**svp26 Protein svp26, Schizosaccharomyces pombe**

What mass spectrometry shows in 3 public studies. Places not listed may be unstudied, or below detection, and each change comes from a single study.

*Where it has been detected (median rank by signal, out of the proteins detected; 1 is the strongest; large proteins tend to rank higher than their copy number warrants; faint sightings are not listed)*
* cultured cells	rank 1400 of 3600 (1 study)

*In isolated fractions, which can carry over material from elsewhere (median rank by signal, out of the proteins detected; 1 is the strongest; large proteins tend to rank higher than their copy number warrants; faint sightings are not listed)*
* cultured cells, culture medium	rank 540 of 2800 (1 study)

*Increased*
* thiamine (3 h, slp1 repression) vs no thiamine (3 h), in fission yeast p41-nmt1:slp1 cells grown in EMM: 1.6-fold (n=4)
* thiamine (5 h, slp1 repression) vs 0 h, in fission yeast p41-nmt1:slp1 cells grown in EMM: 1.6-fold (n=4)
* thiamine (6 h, slp1 repression) vs 0 h, in fission yeast p41-nmt1:slp1 cells grown in EMM: 1.7-fold (n=4)

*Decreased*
* phosphate starvation for 12 h vs phosphate-replete medium, in culture medium of Schizosaccharomyces pombe cells grown in defined synthetic medium for 12 h: 3.3-fold (n=3)